TG 16:1_40:5

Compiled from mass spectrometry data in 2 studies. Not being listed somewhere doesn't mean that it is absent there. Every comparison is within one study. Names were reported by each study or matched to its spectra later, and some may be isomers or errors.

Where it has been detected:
• liver (Mus musculus) — 1 study
• liver tumor (Mus musculus) — 1 study

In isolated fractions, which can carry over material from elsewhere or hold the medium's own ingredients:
• SH-SY5Y cells, endolysosomes (Homo sapiens) — 1 study

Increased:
• liver of adult male C57BL/6N mice; high fat diet vs control diet, both PBS injected: 11× (n=4)